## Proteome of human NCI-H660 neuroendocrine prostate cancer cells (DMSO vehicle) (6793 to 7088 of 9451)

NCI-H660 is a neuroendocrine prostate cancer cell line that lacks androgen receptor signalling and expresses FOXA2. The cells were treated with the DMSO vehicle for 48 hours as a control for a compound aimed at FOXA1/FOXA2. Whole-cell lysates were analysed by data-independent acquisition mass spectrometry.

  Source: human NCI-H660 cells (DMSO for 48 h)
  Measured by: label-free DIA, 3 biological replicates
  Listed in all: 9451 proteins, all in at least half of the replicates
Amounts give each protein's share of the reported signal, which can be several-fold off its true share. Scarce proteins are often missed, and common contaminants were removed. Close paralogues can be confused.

| gene | protein id | abundance (ppm) | detected in |
| --- | --- | --- | --- |
| LMLN | Q96KR4 | 8.8 | 3/3 |
| ANKRD54 | Q6NXT1 | 8.8 | 3/3 |
| C1orf50 | Q9BV19 | 8.8 | 3/3 |
| SEC22A | Q96IW7 | 8.8 | 3/3 |
| RIOK2 | Q9BVS4 | 8.8 | 3/3 |
| TERF2 | Q15554 | 8.8 | 3/3 |
| MYH7B | A7E2Y1 | 8.8 | 2/3 |
| PRMT6 | Q96LA8 | 8.8 | 3/3 |
| ARVCF | O00192 | 8.8 | 3/3 |
| PEX5 | P50542 | 8.8 | 3/3 |
| TUBGCP5 | Q96RT8 | 8.8 | 3/3 |
| TFE3 | P19532 | 8.8 | 3/3 |
| MED26 | O95402 | 8.8 | 3/3 |
| AKAP13 | Q12802 | 8.8 | 3/3 |
| CTNNBIP1 | Q9NSA3 | 8.8 | 3/3 |
| POLR2D | O15514 | 8.8 | 3/3 |
| MEF2A | Q02078 | 8.8 | 3/3 |
| ASB1 | Q9Y576 | 8.8 | 3/3 |
| CACUL1 | Q86Y37 | 8.8 | 3/3 |
| FARP2 | O94887 | 8.8 | 3/3 |
| ERGIC2 | Q96RQ1 | 8.8 | 3/3 |
| NKTR | P30414 | 8.8 | 3/3 |
| FYCO1 | Q9BQS8 | 8.8 | 3/3 |
| TASP1 | Q9H6P5 | 8.8 | 3/3 |
| PRKAB2 | O43741 | 8.8 | 3/3 |
| ZDHHC6 | Q9H6R6 | 8.8 | 3/3 |
| HSPBAP1 | Q96EW2 | 8.8 | 3/3 |
| RAB3IL1 | Q8TBN0 | 8.7 | 3/3 |
| SLC17A5 | Q9NRA2 | 8.7 | 3/3 |
| ARHGEF26 | Q96DR7 | 8.7 | 3/3 |
| GPD1 | P21695 | 8.7 | 3/3 |
| POMK | Q9H5K3 | 8.7 | 3/3 |
| MNX1 | P50219 | 8.7 | 3/3 |
| NUDT18 | Q6ZVK8 | 8.7 | 3/3 |
| PUDP | Q08623 | 8.7 | 3/3 |
| FKRP | Q9H9S5 | 8.7 | 3/3 |
| RNF138 | Q8WVD3 | 8.7 | 3/3 |
| MKNK1 | Q9BUB5 | 8.7 | 3/3 |
| ZNHIT6 | Q9NWK9 | 8.7 | 3/3 |
| USP36 | Q9P275 | 8.7 | 3/3 |
| GRK6 | P43250 | 8.7 | 3/3 |
| DUSP10 | Q9Y6W6 | 8.7 | 3/3 |
| SALL2 | Q9Y467 | 8.7 | 3/3 |
| MBTPS1 | Q14703 | 8.7 | 3/3 |
| RABEPK | Q7Z6M1 | 8.6 | 3/3 |
| TAOK3 | Q9H2K8 | 8.6 | 3/3 |
| RCHY1 | Q96PM5 | 8.6 | 3/3 |
| RPS6KA6 | Q9UK32 | 8.6 | 3/3 |
| DNLZ | Q5SXM8 | 8.6 | 3/3 |
| VTI1A | Q96AJ9 | 8.6 | 3/3 |
| PQBP1 | O60828 | 8.6 | 3/3 |
| FAM83G | A6ND36 | 8.6 | 3/3 |
| RPP21 | Q9H633 | 8.6 | 3/3 |
| STK25 | O00506 | 8.6 | 3/3 |
| GLMP | Q8WWB7 | 8.6 | 3/3 |
| SACS | Q9NZJ4 | 8.6 | 3/3 |
| SPDL1 | Q96EA4 | 8.6 | 3/3 |
| ZC3H6 | P61129 | 8.6 | 3/3 |
| ZFAND6 | Q6FIF0 | 8.6 | 3/3 |
| TTC8 | Q8TAM2 | 8.6 | 3/3 |
| RAB8B | Q92930 | 8.6 | 3/3 |
| ANKIB1 | Q9P2G1 | 8.6 | 3/3 |
| MDM1 | Q8TC05 | 8.6 | 3/3 |
| ZNF184 | Q99676 | 8.6 | 3/3 |
| ORC6 | Q9Y5N6 | 8.6 | 3/3 |
| MCL1 | Q07820 | 8.6 | 3/3 |
| BLTP1 | Q2LD37 | 8.6 | 3/3 |
| ASMTL | O95671 | 8.6 | 3/3 |
| SYTL2 | Q9HCH5 | 8.5 | 3/3 |
| TCEA3 | O75764 | 8.5 | 3/3 |
| ZBTB41 | Q5SVQ8 | 8.5 | 3/3 |
| CCNH | P51946 | 8.5 | 3/3 |
| TFAP4 | Q01664 | 8.5 | 3/3 |
| NOTCH2 | Q04721 | 8.5 | 3/3 |
| FAM117B | Q6P1L5 | 8.5 | 3/3 |
| TYW3 | Q6IPR3 | 8.5 | 3/3 |
| AMER3 | Q8N944 | 8.5 | 3/3 |
| RFXAP | O00287 | 8.5 | 3/3 |
| FAIM | Q9NVQ4 | 8.5 | 3/3 |
| RXRA | P19793 | 8.5 | 3/3 |
| ZNF3 | P17036 | 8.5 | 3/3 |
| PRCC | Q92733 | 8.5 | 3/3 |
| KLHDC2 | Q9Y2U9 | 8.5 | 3/3 |
| DOK1 | Q99704 | 8.5 | 3/3 |
| MMADHC | Q9H3L0 | 8.5 | 3/3 |
| ICE1 | Q9Y2F5 | 8.5 | 3/3 |
| KNL1 | Q8NG31 | 8.5 | 3/3 |
| SP140L | Q9H930 | 8.5 | 3/3 |
| SLC43A2 | Q8N370 | 8.5 | 3/3 |
| POP5 | Q969H6 | 8.4 | 3/3 |
| MAP2K5 | Q13163 | 8.4 | 3/3 |
| ANTXR1 | Q9H6X2 | 8.4 | 3/3 |
| PXDC1 | Q5TGL8 | 8.4 | 3/3 |
| CAMLG | P49069 | 8.4 | 3/3 |
| FBXO9 | Q9UK97 | 8.4 | 3/3 |
| ITPRID2 | P28290 | 8.4 | 3/3 |
| LIAT1 | Q6ZQX7 | 8.4 | 3/3 |
| TENM4 | Q6N022 | 8.4 | 3/3 |
| BET1L | Q9NYM9 | 8.4 | 3/3 |
| TGFBRAP1 | Q8WUH2 | 8.4 | 3/3 |
| RASSF4 | Q9H2L5 | 8.4 | 3/3 |
| ALG13 | Q9NP73 | 8.4 | 3/3 |
| DENND2D | Q9H6A0 | 8.4 | 3/3 |
| FBXO5 | Q9UKT4 | 8.4 | 3/3 |
| NBEAL1 | Q6ZS30 | 8.4 | 3/3 |
| MKRN1 | Q9UHC7 | 8.4 | 3/3 |
| CRYBG3 | Q68DQ2 | 8.4 | 3/3 |
| CENPX | A8MT69 | 8.4 | 3/3 |
| MFSD2A | Q8NA29 | 8.4 | 3/3 |
| DCP1B | Q8IZD4 | 8.4 | 3/3 |
| INIP | Q9NRY2 | 8.4 | 3/3 |
| NLK | Q9UBE8 | 8.4 | 3/3 |
| METTL18 | O95568 | 8.4 | 3/3 |
| LRRCC1 | Q9C099 | 8.3 | 3/3 |
| PLEKHB2 | Q96CS7 | 8.3 | 3/3 |
| SECISBP2 | Q96T21 | 8.3 | 3/3 |
| FBXO6 | Q9NRD1 | 8.3 | 3/3 |
| PCMTD1 | Q96MG8 | 8.3 | 3/3 |
| RBM33 | Q96EV2 | 8.3 | 3/3 |
| BHLHA15 | Q7RTS1 | 8.3 | 3/3 |
| IKBKG | Q9Y6K9 | 8.3 | 3/3 |
| SLC35A3 | Q9Y2D2 | 8.3 | 3/3 |
| CEP170B | Q9Y4F5 | 8.3 | 3/3 |
| EEIG2 | Q5T8I3 | 8.3 | 3/3 |
| CKS2 | P33552 | 8.3 | 3/3 |
| CA11 | O75493 | 8.3 | 3/3 |
| ALG11 | Q2TAA5 | 8.3 | 3/3 |
| NFIA | Q12857 | 8.3 | 3/3 |
| UBXN2B | Q14CS0 | 8.3 | 3/3 |
| SNX16 | P57768 | 8.3 | 3/3 |
| SSX2IP | Q9Y2D8 | 8.3 | 3/3 |
| PHLPP1 | O60346 | 8.3 | 3/3 |
| RAD18 | Q9NS91 | 8.3 | 3/3 |
| MISP3 | Q96FF7 | 8.3 | 3/3 |
| ZNF609 | O15014 | 8.3 | 3/3 |
| CEP95 | Q96GE4 | 8.3 | 3/3 |
| RBBP8NL | Q8NC74 | 8.3 | 3/3 |
| FAM110A | Q9BQ89 | 8.3 | 3/3 |
| PHF19 | Q5T6S3 | 8.2 | 3/3 |
| VEGFA | P15692 | 8.2 | 3/3 |
| ANKRD50 | Q9ULJ7 | 8.2 | 3/3 |
| PNMA6A | P0CW24 | 8.2 | 3/3 |
| DMAC2 | Q9NW81 | 8.2 | 3/3 |
| ATP7A | Q04656 | 8.2 | 3/3 |
| TEAD3 | Q99594 | 8.2 | 3/3 |
| UNK | Q9C0B0 | 8.2 | 3/3 |
| BAG3 | O95817 | 8.2 | 3/3 |
| RAD54L | Q92698 | 8.2 | 3/3 |
| MBOAT1 | Q6ZNC8 | 8.2 | 3/3 |
| TRIM67 | Q6ZTA4 | 8.2 | 3/3 |
| CLSTN3 | Q9BQT9 | 8.2 | 3/3 |
| AP5B1 | Q2VPB7 | 8.2 | 3/3 |
| KMT2D | O14686 | 8.2 | 3/3 |
| TSEN54 | Q7Z6J9 | 8.2 | 3/3 |
| PRKRIP1 | Q9H875 | 8.2 | 3/3 |
| ARL8A | Q96BM9 | 8.2 | 3/3 |
| ADRA2A | P08913 | 8.1 | 3/3 |
| ZDHHC3 | Q9NYG2 | 8.1 | 3/3 |
| TMEM129 | A0AVI4 | 8.1 | 3/3 |
| ALS2 | Q96Q42 | 8.1 | 3/3 |
| ZNF496 | Q96IT1 | 8.1 | 3/3 |
| SHARPIN | Q9H0F6 | 8.1 | 3/3 |
| STXBP5L | Q9Y2K9 | 8.1 | 3/3 |
| ZNF691 | Q5VV52 | 8.1 | 3/3 |
| SKIL | P12757 | 8.1 | 3/3 |
| RNF181 | Q9P0P0 | 8.1 | 3/3 |
| EIF2AK1 | Q9BQI3 | 8.1 | 3/3 |
| SMTN | P53814 | 8.1 | 3/3 |
| TSEN15 | Q8WW01 | 8.1 | 3/3 |
| CNRIP1 | Q96F85 | 8.1 | 3/3 |
| MAPKAPK5 | Q8IW41 | 8.1 | 3/3 |
| LYRM2 | Q9NU23 | 8.1 | 2/3 |
| HDDC3 | Q8N4P3 | 8.1 | 3/3 |
| ZFYVE19 | Q96K21 | 8 | 3/3 |
| IP6K2 | Q9UHH9 | 8 | 3/3 |
| MAFG | O15525 | 8 | 3/3 |
| ZNF709 | Q8N972 | 8 | 3/3 |
| RGS10 | O43665 | 8 | 3/3 |
| SLC35A1 | P78382 | 8 | 3/3 |
| RENBP | P51606 | 8 | 3/3 |
| USP33 | Q8TEY7 | 8 | 3/3 |
| COMMD1 | Q8N668 | 8 | 3/3 |
| SUSD6 | Q92537 | 8 | 3/3 |
| CDC42BPG | Q6DT37 | 8 | 3/3 |
| ARL5B | Q96KC2 | 8 | 3/3 |
| FRMD6 | Q96NE9 | 8 | 3/3 |
| GPN3 | Q9UHW5 | 8 | 3/3 |
| PIGW | Q7Z7B1 | 8 | 3/3 |
| BCL9L | Q86UU0 | 8 | 3/3 |
| ZNF34 | Q8IZ26 | 8 | 3/3 |
| PELI2 | Q9HAT8 | 8 | 3/3 |
| HHIPL2 | Q6UWX4 | 8 | 3/3 |
| STK16 | O75716 | 8 | 3/3 |
| TXNDC11 | Q6PKC3 | 8 | 3/3 |
| ZNF555 | Q8NEP9 | 8 | 3/3 |
| GPSM2 | P81274 | 8 | 3/3 |
| NTAN1 | Q96AB6 | 8 | 3/3 |
| RLIG1 | Q8N999 | 8 | 3/3 |
| ZNF44 | P15621 | 8 | 3/3 |
| SAP30BP | Q9UHR5 | 7.9 | 3/3 |
| MAP3K20 | Q9NYL2 | 7.9 | 3/3 |
| CDKN1B | P46527 | 7.9 | 3/3 |
| DONSON | Q9NYP3 | 7.9 | 3/3 |
| ARHGAP19 | Q14CB8 | 7.9 | 3/3 |
| CYP2R1 | Q6VVX0 | 7.9 | 3/3 |
| CCDC12 | Q8WUD4 | 7.9 | 3/3 |
| DUSP11 | O75319 | 7.9 | 3/3 |
| BORCS6 | Q96GS4 | 7.9 | 3/3 |
| ZNF48 | Q96MX3 | 7.9 | 3/3 |
| LSAMP | Q13449 | 7.9 | 3/3 |
| HOOK3 | Q86VS8 | 7.9 | 3/3 |
| PRSS8 | Q16651 | 7.9 | 3/3 |
| UBR3 | Q6ZT12 | 7.9 | 3/3 |
| USP46 | P62068 | 7.9 | 3/3 |
| TRMT13 | Q9NUP7 | 7.9 | 3/3 |
| NHERF2 | Q15599 | 7.9 | 3/3 |
| ITGA6 | P23229 | 7.9 | 3/3 |
| TMEM125 | Q96AQ2 | 7.9 | 3/3 |
| KIF5A | Q12840 | 7.9 | 3/3 |
| LDAF1 | Q96B96 | 7.9 | 3/3 |
| PTOV1 | Q86YD1 | 7.9 | 3/3 |
| STARD3 | Q14849 | 7.9 | 3/3 |
| ANO9 | A1A5B4 | 7.9 | 3/3 |
| SLC66A3 | Q8N755 | 7.9 | 3/3 |
| CCN2 | P29279 | 7.9 | 3/3 |
| USP42 | Q9H9J4 | 7.9 | 3/3 |
| SLC25A46 | Q96AG3 | 7.9 | 3/3 |
| ZNF639 | Q9UID6 | 7.9 | 3/3 |
| WWP1 | Q9H0M0 | 7.9 | 3/3 |
| CEP63 | Q96MT8 | 7.9 | 3/3 |
| KMT5B | Q4FZB7 | 7.8 | 3/3 |
| SPICE1 | Q8N0Z3 | 7.8 | 3/3 |
| TMF1 | P82094 | 7.8 | 3/3 |
| PPP1R37 | O75864 | 7.8 | 3/3 |
| UBE2F | Q969M7 | 7.8 | 3/3 |
| ATG16L2 | Q8NAA4 | 7.8 | 3/3 |
| PPP4R3B | Q5MIZ7 | 7.8 | 3/3 |
| PLXND1 | Q9Y4D7 | 7.8 | 3/3 |
| C1orf43 | Q9BWL3 | 7.8 | 3/3 |
| DGKA | P23743 | 7.8 | 3/3 |
| SUPT20H | Q8NEM7 | 7.8 | 3/3 |
| SGMS1 | Q86VZ5 | 7.8 | 3/3 |
| SOWAHC | Q53LP3 | 7.8 | 3/3 |
| CASP8AP2 | Q9UKL3 | 7.8 | 3/3 |
| NFKBIL1 | Q9UBC1 | 7.8 | 3/3 |
| CHST14 | Q8NCH0 | 7.8 | 3/3 |
| RIT1 | Q92963 | 7.8 | 3/3 |
| AKT2 | P31751 | 7.8 | 3/3 |
| IQCE | Q6IPM2 | 7.8 | 3/3 |
| PEAK1 | Q9H792 | 7.7 | 3/3 |
| KLHL36 | Q8N4N3 | 7.7 | 3/3 |
| PPFIBP1 | Q86W92 | 7.7 | 3/3 |
| TMEM115 | Q12893 | 7.7 | 3/3 |
| DOT1L | Q8TEK3 | 7.7 | 3/3 |
| KICS2 | Q96MD2 | 7.7 | 3/3 |
| PTCD2 | Q8WV60 | 7.7 | 3/3 |
| C3orf38 | Q5JPI3 | 7.7 | 3/3 |
| CILK1 | Q9UPZ9 | 7.7 | 3/3 |
| STARD13 | Q9Y3M8 | 7.7 | 3/3 |
| SHROOM2 | Q13796 | 7.7 | 3/3 |
| LIPT2 | A6NK58 | 7.7 | 3/3 |
| MYO9A | B2RTY4 | 7.7 | 3/3 |
| SUFU | Q9UMX1 | 7.7 | 3/3 |
| HHAT | Q5VTY9 | 7.7 | 3/3 |
| UBIAD1 | Q9Y5Z9 | 7.7 | 3/3 |
| TMEM267 | Q0VDI3 | 7.7 | 3/3 |
| PRR14L | Q5THK1 | 7.7 | 3/3 |
| ZNF595 | Q8IYB9 | 7.7 | 3/3 |
| ESS2 | Q96DF8 | 7.7 | 3/3 |
| DPH6 | Q7L8W6 | 7.7 | 3/3 |
| MTSS1 | O43312 | 7.7 | 3/3 |
| KLHL11 | Q9NVR0 | 7.7 | 3/3 |
| DGKK | Q5KSL6 | 7.6 | 3/3 |
| SNAPC2 | Q13487 | 7.6 | 3/3 |
| MIGA2 | Q7L4E1 | 7.6 | 3/3 |
| SP110 | Q9HB58 | 7.6 | 3/3 |
| TNC | P24821 | 7.6 | 3/3 |
| SRGAP1 | Q7Z6B7 | 7.6 | 3/3 |
| CDC42EP4 | Q9H3Q1 | 7.6 | 3/3 |
| ARL5A | Q9Y689 | 7.6 | 3/3 |
| KITLG | P21583 | 7.6 | 3/3 |
| MGAT5 | Q09328 | 7.6 | 3/3 |
| AMDHD2 | Q9Y303 | 7.6 | 3/3 |
| SIPA1 | Q96FS4 | 7.6 | 3/3 |
| PRDM15 | P57071 | 7.6 | 3/3 |
| CHST7 | Q9NS84 | 7.6 | 3/3 |
| ZNF7 | P17097 | 7.6 | 3/3 |
| SPPL3 | Q8TCT6 | 7.6 | 3/3 |
| SGTB | Q96EQ0 | 7.6 | 3/3 |
| COBL | O75128 | 7.6 | 3/3 |
| KLHL18 | O94889 | 7.6 | 3/3 |
| RND3 | P61587 | 7.6 | 3/3 |
| FNIP1 | Q8TF40 | 7.6 | 3/3 |
| CLEC16A | Q2KHT3 | 7.6 | 3/3 |
| PIK3R3 | Q92569 | 7.5 | 3/3 |
| BICD2 | Q8TD16 | 7.5 | 3/3 |